## CHLRE_16g677000v5, Uncharacterized protein, Chlamydomonas reinhardtii

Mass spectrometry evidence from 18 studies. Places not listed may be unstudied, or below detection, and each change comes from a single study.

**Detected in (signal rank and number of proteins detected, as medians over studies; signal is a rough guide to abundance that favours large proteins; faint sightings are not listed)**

  cultured cells	no. 280 of 2300 (15 studies, middle half 210 to 360)

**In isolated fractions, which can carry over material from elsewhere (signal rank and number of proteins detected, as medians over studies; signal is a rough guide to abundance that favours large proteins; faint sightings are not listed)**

  cultured cells, membranes	no. 130 of 1800 (1 study)
  cultured cells, thylakoids	no. 190 of 2200 (1 study)
  cultured cells, extracellular vesicles	no. 330 of 1400 (1 study)